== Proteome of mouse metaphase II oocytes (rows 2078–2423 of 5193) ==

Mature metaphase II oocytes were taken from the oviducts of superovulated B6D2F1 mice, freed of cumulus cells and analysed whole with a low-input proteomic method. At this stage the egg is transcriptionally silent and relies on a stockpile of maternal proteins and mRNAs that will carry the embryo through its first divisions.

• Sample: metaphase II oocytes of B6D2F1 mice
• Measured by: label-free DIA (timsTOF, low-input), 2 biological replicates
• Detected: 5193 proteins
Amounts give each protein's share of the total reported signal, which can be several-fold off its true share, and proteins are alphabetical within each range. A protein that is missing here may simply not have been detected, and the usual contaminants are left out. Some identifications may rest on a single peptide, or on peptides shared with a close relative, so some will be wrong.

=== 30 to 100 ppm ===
Abcb6; Abcb8; Abraxas2; Acads; Actr10; Add1; Aff4; Afmid; Agpat1.
Aimp2; Aktip; Alad; Aldh1l1; Aldh3a2; Alkbh5; Ampd3; Ankrd44; Ap1s1.
Ap2a2; Ap3m1; Ap3s1; Aplf; Appl1; Aprt; Arfgef1; Arpc5; Atg7.
Atp11c; Atp13a1; Atp1a4; Atp6ap1; Aurka; Babam1; Bcap31; Bcar1; Bcl7c.
Bdh1; Birc3; Birc6; Bod1l; Bpnt1; Brap; Bsdc1; Ca14; Camsap1.
Cand2; Caprin1; Carmil1; Cbx1; Ccdc12; Cd151; Cdc42; Cds1; Chid1.
Chmp7; Ciapin1; Clta; Cluh; Cmc1; Cnot6l; Coa3; Cog1; Cog3.
Cog7; Cops7b; Coq6; Cox16; Cox7a2; Cpne1; Csnk2a1; Csnk2b; Dctn1.
Ddx11; Ddx46; Dhrs3; Dhx15; Dhx29; Diablo; Dicer1; Dipk2a; Dkc1.
Dnajb1; Dnajb6; Dnajc9; Dnal4; Dnlz; Dpcd; Dpm3; Dtl; Dusp14.
Eef1a2; Ehd1; Elavl1; Elp1; Emc6; Entpd6; Epb41l3; Epb41l5; Erlin1.
Esyt2; Exosc9; Fam136a; Far1; Fen1; Fmo5; Fn3krp; Fnbp1l; Fnta.
Fus; Galnt2; Galt; Gapvd1; Gatad2b; Gcdh; Gga2; Gnb1; Golga2.
Gorasp2; Gtf2e2; Gtse1; Haus5; Hdac2; Hmgn5; Hprt1; Hscb; Hspa1b/Hspa1a.
Ice1; Ier3ip1; Ift22; Ift25; Igf2r; Igsf8; Il17ra; Ilf2; Ilkap.
Impa2; Inpp5k; Inppl1; IntS13; Irf3; Itgav; Itm2b; Itpk1; Iws1.
Katnal1; Kctd3; Kctd5; Kif14; Kif3a; Kif4; Klhl12; Larp1; Lars2.
Lgalsl2; Limk2; Lmna; Lsm8; Macf1; Magi1; Manf; Mansc1; Map1b.
Map4k5; Matr3; Mcm4; Mctp2; Mesd; Mgp; Mief1; Mkrn2; Mlycd.
Mmaa; Mms22l; Mob4; Mospd2; Mpdu1; Mphosph10; Mrpl17; Mrpl43; Mrps34.
Mt-Cyb; Mtdh; Mtss1; Mtx2; Mydgf; Myg1; Myog; Naa11; Napg.
Napsa; Ndufaf5; Ndufb9; Ndufs4; Nedd8; Nin; Nit2; Nmd3; Nobox.
Nos1; Ntmt1; Nub1; Nup133; Nup155; Nup85; Ogfod3; Oog3; Otulin.
Ig gamma-2A chain C region secreted form (P01864); Pabpn1; Pabpn1l; Pak2; Pan3; Pdap1; Pdk1; Pex7; Pfdn5.
Pfkm; Phf5a; Plekha3; Pmm2; Pmpca; Pofut1; Pofut2; Polb; Ppa2.
Ppp5c; Prkar1a; Prkar1b; Prmt5; Prpf8; Psen1; Psmc5; Psmd12; Pstpip1.
Ptbp1; Ptpn21; Ptpn23; Ptpn6; Pttg1; Rab33b; Rab5b; Rap2b; Rbm12.
Rbm12b2; Rbm25; Rcc1; Rdh14; Reep4; Reep6; Rest; Retreg3; Rfk.
Rgs10; Rint1; Rnf126; Rnf20; Rpe; Rpusd4; Rubcn; Sae1; Safb.
Samhd1; Sap30bp; Sars2; Scamp1; Scamp2; Scarb1; Sco1; Scyl3; Sdhc.
Sephs1; Serpinb6; Sfn; Sfr1; Sfxn1; Sirt2; Skic8; Slain2; Slc11a2.
Slc12a6; Slc25a22; Slc27a4; Smap2; Smc2; Snrpa; Snrpb2; Snrpd1; Snrpd3.
Sorbs1; Spcs3; Spp2; Spryd7; Srpra; Srsf9; Stk25; Stk38l; Stmn1.
Stx16; Syne2; Szt2; Tanc1; Tbc1d10b; Tbcc; Tdrd3; Tex264; Tgoln1/Tgoln2.
Them4; Thg1l; Timm23; Tln1; Tmed1; Tmed4; Tmem168; Tmem19; Tmem254.
Tmem33; Tmpo; Tprg1l; Trappc2; Trappc2l; Trim11; Trim32; Trmt1; Trmt112.
Tsfm; Tsg101; Ttc1; Ttc27; Tubal3; Txlng; Ubash3b; Ube2e3/Ube2e2; Ube3a.
Umps; Usp2; Vamp4; Vcpkmt; Vps4b; Wdr11; Wdr18; Wdr37; Wwc2.
Ybx3; Zbtb18; Zc3h14; Znf207.